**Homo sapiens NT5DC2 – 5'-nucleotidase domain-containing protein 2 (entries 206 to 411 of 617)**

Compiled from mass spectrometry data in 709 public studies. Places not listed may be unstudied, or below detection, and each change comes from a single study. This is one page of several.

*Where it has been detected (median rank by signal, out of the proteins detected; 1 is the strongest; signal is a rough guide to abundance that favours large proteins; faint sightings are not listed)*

- coronary artery endothelial cells — no. 1900 of 3400 (2 studies, 1200 to 2500)
- MKL-1 cells (Homo sapiens with Merkel cell polyomavirus) — no. 2000 of 3900 (1 study)
- double-positive cells — no. 2400 of 5800 (1 study)
- fibroblasts — no. 2700 of 6800 (5 studies, 1500 to 5100)
- brain — no. 2600 of 6300 (1 study)
- SW1463 cells — no. 3000 of 8600 (1 study)
- SNU-C5 cells (Homo sapiens with Escherichia coli) — no. 3100 of 9100 (1 study)
- LS174T cells — no. 2500 of 6000 (1 study)
- hTERT RPE-1 cells — no. 2800 of 7100 (3 studies, 2600 to 3100)
- lymphoma cell lines — no. 3100 of 9100 (1 study)
- prostate cancer cells — no. 3000 of 8400 (2 studies, 2200 to 3800)
- Ewing sarcoma xenograft tumors (Homo sapiens with Mus musculus) — no. 2500 of 5600 (1 study)
- stem cell-derived cardiomyocyte aggregates — no. 2100 of 4000 (1 study)
- neurons — no. 2500 of 5800 (1 study)
- BJ-5ta cells — no. 2700 of 6400 (1 study)
- skin tumor — no. 2700 of 6500 (1 study)
- hTERT-BJ-5ta fibroblasts — no. 1600 of 2300 (1 study)
- CD4+ T cells — no. 2900 of 7700 (1 study)
- BT-549 cells — no. 2800 of 7000 (3 studies, 1900 to 2900)
- HepAD38 cells — no. 2200 of 4400 (1 study)
- tumor pericytes — no. 2500 of 5600 (1 study)
- hippocampal graft (Homo sapiens with Mus musculus) — no. 2900 of 7600 (1 study)
- CHME3 cells — no. 2100 of 3800 (1 study)
- pancreatic duct-like organoids — no. 2400 of 5200 (2 studies, 2000 to 2900)
- LPS141 cells — no. 2700 of 6600 (1 study)
- K562 cells — no. 2800 of 6900 (16 studies, middle half 2600 to 3500)
- adipose-derived stem cells — no. 1900 of 3100 (1 study)
- bronchial epithelial cells (Homo sapiens with Severe acute respiratory syndrome coronavirus 2) — no. 2500 of 5400 (1 study)
- MO3.13 cells — no. 1900 of 3200 (1 study)
- 143B cells — no. 2300 of 4500 (1 study)
- SNU-C5 cells — no. 3000 of 8000 (1 study)
- TEX cells — no. 2800 of 6800 (1 study)
- HCT116 cells — no. 2800 of 6700 (18 studies, middle half 2200 to 3200)
- NALM-6 cells — no. 3100 of 8100 (1 study)
- RT-112 cells — no. 1700 of 2600 (1 study)
- granulosa cells — no. 2500 of 5200 (2 studies, 2200 to 2700)
- dermal lymphatic endothelial cells — no. 2400 of 4600 (1 study)
- dermal microvascular endothelial cells — no. 2800 of 6700 (2 studies, 2000 to 3700)
- iPSC-derived midbrain progenitor cells — no. 2900 of 6700 (1 study)
- brainstem organoids — no. 1900 of 3000 (1 study)
- Flp-In T-REx 293 cells — no. 3200 of 8300 (1 study)
- HEK293T cells (Homo sapiens with Severe acute respiratory syndrome coronavirus 2) — no. 2500 of 5200 (1 study)
- A375 cells — no. 2800 of 6200 (9 studies, middle half 2500 to 3800)
- bronchial epithelial cells (Homo sapiens with Severe acute respiratory syndrome-related coronavirus) — no. 2600 of 5400 (1 study)
- HT-29 cells — no. 3200 of 8300 (4 studies, 2400 to 3400)
- 1321N1 cells — no. 3700 of 11000 (1 study)
- microglia — no. 3000 of 7200 (1 study)
- MCF-7 cells — no. 3000 of 7000 (14 studies, middle half 2100 to 3300)
- THP-1 macrophages — no. 2600 of 5200 (6 studies, 840 to 3400)
- podocytes — no. 1900 of 2900 (1 study)
- ES-2 cells — no. 2500 of 4800 (1 study)
- EOL-1 cells — no. 2800 of 5900 (1 study)
- colon cancer cells — no. 2800 of 6100 (1 study)
- PEO1 cells — no. 2900 of 6300 (1 study)
- A673 cells — no. 2800 of 5900 (2 studies, 2200 to 3400)
- H1299 cells — no. 3200 of 7500 (2 studies, 2200 to 4100)
- prostate cancer organoids — no. 3100 of 7100 (1 study)
- enteroids — no. 2900 of 6300 (1 study)
- SIG-M5 cells — no. 2800 of 5800 (1 study)
- SK-MEL-147 cells — no. 3300 of 8000 (1 study)
- ChiPS4 cells — no. 2300 of 3900 (1 study)
- A549 cells (Homo sapiens with Influenza A virus) — no. 3400 of 8800 (2 studies, 3200 to 3700)
- MCF10A cells — no. 3100 of 7200 (5 studies, 3000 to 3500)
- frontal lobe — no. 2000 of 3000 (1 study)
- DKFZ-BT40 cells — no. 2800 of 5600 (1 study)
- cytotrophoblast progenitor cells — no. 2000 of 2900 (1 study)
- HFF-1 cells (Homo sapiens with Human betaherpesvirus 5) — no. 2600 of 5100 (1 study)
- DLD-1 cells — no. 3300 of 7800 (4 studies, 2300 to 4200)
- BT-474 cells — no. 2800 of 5800 (4 studies, 2600 to 3100)
- RKO cells — no. 3100 of 7100 (4 studies, 2400 to 3800)
- iPSC-derived retinal pigment epithelium — no. 3200 of 7600 (1 study)
- fibroblasts (Homo sapiens with Human betaherpesvirus 5) — no. 3100 of 6900 (1 study)
- THP-1 macrophages (Homo sapiens with Vaccinia virus) — no. 3200 of 7200 (1 study)
- glioblastoma primary cells — no. 2100 of 3200 (1 study)
- occipital artery — no. 2400 of 4200 (1 study)
- HFFF-TERT fibroblasts (Homo sapiens with Human betaherpesvirus 5) — no. 3000 of 6200 (1 study)
- ovarian tumor — no. 3400 of 8100 (2 studies, 2600 to 4200)
- myotubes — no. 2600 of 4800 (1 study)
- HEK293A cells — no. 2500 of 4400 (1 study)
- skin — no. 2800 of 5400 (1 study)
- monocyte-derived macrophages — no. 3000 of 6300 (2 studies, 2200 to 3900)
- SK-N-SH cells (Homo sapiens with Japanese encephalitis virus) — no. 2200 of 3200 (1 study)
- OPM-2 cells — no. 3500 of 8100 (1 study)
- organotypic epidermis — no. 3200 of 6700 (1 study)
- neuroblastoma cells — no. 2400 of 3800 (1 study)
- Jurkat cells — no. 3300 of 7100 (10 studies, middle half 2700 to 3700)
- NCI-H1975 cells — no. 3500 of 7900 (1 study)
- intestinal epithelial cell monolayers — no. 2900 of 5500 (1 study)
- keratinocytes — no. 2600 of 4500 (2 studies, 2400 to 2800)
- coronary artery smooth muscle cells — no. 2500 of 4000 (1 study)
- A549-ACE2 cells — no. 3000 of 5700 (2 studies, 2800 to 3100)
- MFM223 and MDA-MB-231 cells — no. 3300 of 6900 (1 study)
- SEM cells — no. 3600 of 8100 (1 study)
- MEG-01 cells — no. 3400 of 7300 (2 studies, 2600 to 4100)
- CD4+ CAR-T cells — no. 2800 of 5100 (1 study)
- synovial fibroblasts — no. 3100 of 6000 (1 study)
- A549 cells — no. 3400 of 7300 (16 studies, middle half 3000 to 4200)
- hepatic progenitor cells — no. 2300 of 3400 (1 study)
- SK-N-SH cells (Homo sapiens with Severe acute respiratory syndrome coronavirus 2) — no. 2700 of 4600 (1 study)
- kidney organoids — no. 2600 of 4200 (1 study)
- HL-60 cells — no. 3100 of 5900 (1 study)
- thyroid gland — no. 2500 of 4000 (1 study)
- stem cell-derived islets — no. 2800 of 4700 (1 study)
- foreskin fibroblasts — no. 3500 of 7200 (1 study)
- A549-ACE2 cells (Homo sapiens with Severe acute respiratory syndrome coronavirus 2) — no. 3100 of 5700 (2 studies, 2700 to 3400)
- iPSC-derived myoblasts — no. 3100 of 5700 (1 study)
- cerebellum — no. 2500 of 3900 (1 study)
- Ramos cells — no. 3400 of 6800 (1 study)
- Huh1 cells — no. 3100 of 5900 (2 studies, 2500 to 3800)
- liver metastasis — no. 3500 of 7000 (1 study)
- dermal fibroblasts — no. 3200 of 5800 (3 studies, 2500 to 4000)
- MEL202 R625G-DEG cells — no. 3700 of 7900 (1 study)
- pancreas — no. 3300 of 6300 (2 studies, 3000 to 3600)
- AMO-1 cells — no. 3000 of 5300 (1 study)
- placenta barrier model — no. 3600 of 7000 (1 study)
- SNU-387 cells — no. 3400 of 6300 (2 studies, 1500 to 5300)
- colorectal cancer organoids — no. 3400 of 6300 (2 studies, 3300 to 3500)
- gastric cancer cell lines — no. 3700 of 7500 (1 study)
- cultured adipocytes — no. 3300 of 6000 (1 study)
- MIA PaCa-2 cells — no. 3400 of 6100 (6 studies, 2900 to 4300)
- HCT-15 cells — no. 3200 of 5400 (1 study)
- A549 cells (Homo sapiens with Simian adenovirus Y25 with Severe acute respiratory syndrome coronavirus 2) — no. 3500 of 6400 (1 study)
- LS1034 cells — no. 3800 of 7900 (1 study)
- MDA-MB-468 cells — no. 3600 of 6700 (3 studies, 1900 to 3600)
- HFFF2 cells (Homo sapiens with Human betaherpesvirus 5) — no. 3600 of 6800 (1 study)
- endothelial cells — no. 2900 of 4300 (1 study)
- SET-2 cells — no. 3400 of 5900 (1 study)
- IGROV1 cells — no. 3100 of 5200 (1 study)
- pancreatic tumor — no. 4000 of 8200 (2 studies, 3300 to 4600)
- trophectoderm-like cells — no. 4100 of 8600 (1 study)
- U251 cells — no. 3600 of 6600 (2 studies, 3400 to 3700)
- SUM159PT cells — no. 3300 of 5600 (5 studies, 1900 to 4000)
- HLE-B3 cells — no. 3000 of 4600 (1 study)
- LP-1 cells — no. 4000 of 8100 (1 study)
- MDA-MB-231 cells — no. 3600 of 6600 (11 studies, middle half 3000 to 4000)
- MDA-MB-231-LM2 cells — no. 3300 of 5600 (1 study)
- lung tumor — no. 3700 of 6800 (2 studies, 3100 to 4400)
- pleura — no. 3300 of 5500 (1 study)
- AML cells — no. 3700 of 6600 (1 study)
- SW620 cells — no. 3700 of 6800 (3 studies, 2800 to 4700)
- colorectal tumor — no. 4100 of 8000 (2 studies, 1800 to 6500)
- NCI-H929 cells — no. 4200 of 8500 (1 study)
- A549 cells (Homo sapiens with Human adenovirus C serotype 5) — no. 3500 of 5600 (1 study)
- KURAMOCHI cells — no. 3300 of 5100 (1 study)
- CD8+ CAR-T cells — no. 3700 of 6400 (1 study)
- HPAC cells — no. 3700 of 6100 (1 study)
- SW480 cells — no. 3900 of 6900 (7 studies, 2800 to 4600)
- HMy2.C1R cells — no. 4100 of 7700 (1 study)
- LM3 cells — no. 3400 of 5300 (1 study)
- cancer cell lines — no. 4000 of 6900 (2 studies, 2900 to 5000)
- transplanted colon organoids — no. 3900 of 6700 (1 study)
- MM6 cells — no. 3700 of 5900 (1 study)
- Panc 10.05 cells — no. 3500 of 5500 (1 study)
- soleus muscle — no. 3600 of 5800 (1 study)
- SK-BR-3 cells — no. 3600 of 5600 (1 study)
- T47D cells — no. 3700 of 5900 (3 studies, 1600 to 3900)
- SD-1 cells — no. 3600 of 5700 (1 study)
- MM1 cells — no. 3700 of 5900 (1 study)
- SK-N-BE(2) cells (Homo sapiens with Human alphaherpesvirus 3) — no. 3600 of 5600 (1 study)
- articular chondrocytes — no. 4100 of 7200 (1 study)
- HUVEC-CS cells — no. 3700 of 5900 (1 study)
- AC16 cells — no. 3900 of 6500 (2 studies, 3800 to 4000)
- Ewing sarcoma cells — no. 4200 of 7300 (1 study)
- cervical squamous cell carcinoma cells — no. 3900 of 6300 (1 study)
- H441 cells — no. 4300 of 7700 (2 studies)
- RCC4 cells — no. 3900 of 6300 (1 study)
- JJN-3 cells — no. 4600 of 8400 (1 study)
- SK-MEL-28 cells — no. 5200 of 11000 (1 study)
- A549-hACE2 cells (Homo sapiens with Severe acute respiratory syndrome coronavirus 2) — no. 4100 of 6700 (1 study)
- OVCAR-8 cells — no. 4100 of 6600 (1 study)
- A549-hACE2 cells — no. 4100 of 6700 (1 study)
- pancreatic neuroendocrine neoplasm — no. 4200 of 7000 (1 study)
- RS4;11 cells — no. 3900 of 5800 (1 study)
- cultured breast cell line — no. 4200 of 6900 (1 study)
- melanoma cells — no. 4500 of 7400 (1 study)
- PANC-1 cells — no. 4700 of 8200 (2 studies, 4400 to 5000)
- HaCaT cells — no. 4900 of 9000 (2 studies, 4700 to 5100)
- kidney — no. 4200 of 6400 (1 study)
- KG-1 cells — no. 4000 of 6000 (1 study)
- MCF7 and T47D cells — no. 4500 of 7400 (1 study)
- HEL92.1.7 cells — no. 4000 of 5800 (1 study)
- MOLT-4 cells — no. 4100 of 6100 (1 study)
- ML-2 cells — no. 4000 of 5800 (1 study)
- Mono-Mac-6 cells — no. 4100 of 6000 (1 study)
- urothelial cells (Homo sapiens with BK polyomavirus) — no. 4600 of 7500 (1 study)
- HFFF-TERT fibroblasts (Homo sapiens with human cytomegalovirus) — no. 4600 of 7300 (1 study)
- BLM cells — no. 4700 of 7700 (1 study)
- urothelial cells — no. 4700 of 7500 (1 study)
- fibroblasts (Homo sapiens with human cytomegalovirus) — no. 4400 of 6600 (1 study)
- mesangial cells — no. 4500 of 6800 (1 study)
- OCI-AML3 cells — no. 4200 of 6000 (1 study)
- prefrontal cortex — no. 5000 of 8500 (1 study)
- renal proximal tubular epithelial cells — no. 4800 of 7500 (1 study)
- OCI-Ly1 cells — no. 4900 of 7900 (1 study)
- KM12C cells — no. 4500 of 6800 (1 study)
- KBM-7 cells — no. 4800 of 7500 (1 study)
- LM2 cells — no. 4700 of 7100 (1 study)
- renal proximal tubular epithelial cells (Homo sapiens with BK polyomavirus) — no. 4800 of 7500 (1 study)
- A-498 cells — no. 4800 of 7400 (1 study)
- KYSE-270 cells — no. 5100 of 8300 (1 study)
- KM12SM cells — no. 4700 of 6700 (1 study)
- NCI-H2030 cells — no. 5200 of 7900 (1 study)
- skin organoid epidermis — no. 4900 of 7100 (1 study)
- TT cells — no. 5200 of 8100 (1 study)
- NCI-H1568 cells — no. 4900 of 7200 (1 study)
- A431 cells — no. 5200 of 7900 (1 study)